# SD01389p (CG10011) in Drosophila melanogaster

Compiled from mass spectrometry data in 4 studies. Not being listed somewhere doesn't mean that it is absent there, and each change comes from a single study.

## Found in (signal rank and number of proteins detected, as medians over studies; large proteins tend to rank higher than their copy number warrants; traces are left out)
  S2R+ cells  no. 2600 of 4200 (1 study)
  head  no. 2900 of 5300 (1 study)

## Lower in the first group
  salm knockdown vs wild type — indirect flight muscles of adult Drosophila melanogaster — 1.8× (n=2)

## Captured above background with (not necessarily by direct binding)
  anti-BRP immunoprecipitation vs IgG control — immunoprecipitates from synaptosome preparations of adult Drosophila melanogaster heads — 24× (n=4)